DUF7798 domain-containing protein (At2g15860) in Arabidopsis thaliana

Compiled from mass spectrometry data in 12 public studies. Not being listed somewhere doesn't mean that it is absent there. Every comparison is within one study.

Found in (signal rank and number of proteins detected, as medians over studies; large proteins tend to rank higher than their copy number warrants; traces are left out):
  mature pollen [#1900 of 3700 (1 study)]
  whole plant [#2900 of 7700 (2 studies, 2600 to 3200)]
  root [#3100 of 7600 (3 studies, 2500 to 3300)]
  leaf [#2600 of 4300 (1 study)]
  seed [#4600 of 7800 (1 study)]

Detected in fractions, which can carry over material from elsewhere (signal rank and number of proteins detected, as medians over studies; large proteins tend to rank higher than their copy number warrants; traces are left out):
  cell suspension culture, soluble fraction [#600 of 6000 (1 study)]

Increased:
  leaves of 28-day-old Arabidopsis thaliana plants; pNHP1 line vs wild type: 1.9x (n=3)
  roots of 11-day-old Arabidopsis thaliana seedlings; 10 mM KNO3 vs 1 mM KNO3, in anac mutant: 1.7x (n=3)
  Arabidopsis thaliana Col-0 plants; nitrogen starvation vs control with nitrogen: 1.7x (n=4)
  Arabidopsis thaliana plants; nitrogen starvation vs control with nitrogen, in atg5 knockout: 1.9x (n=4)
  Arabidopsis thaliana plants; nitrogen starvation vs control with nitrogen, in atg7 knockout: 1.7x (n=4)

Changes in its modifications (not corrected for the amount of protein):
  K16 ubiquitination (K-ε-GG) (AT2G15860): 10-day-old Arabidopsis thaliana seedlings; dexamethasone (10 µM, 6 h, VND7 induction) vs mock, in VND7-VP16-GR line: 1.7x higher (n=4)
  K462 ubiquitination (K-ε-GG) (AT2G15860): 10-day-old Arabidopsis thaliana seedlings; dexamethasone (10 µM, 6 h, VND7 induction) vs mock, in VND7-VP16-GR line: quantified only in VND7 mock (n=4)
  S90 and/or S93 phosphorylation (AT2G15860): Arabidopsis thaliana suspension cell cultures; phosphate vs phosphate-starved: 5.9x lower (n=4)
  S90 and/or S93 phosphorylation (AT2G15860): Arabidopsis thaliana suspension cell cultures; phosphate vs phosphite: 5.3x lower (n=3)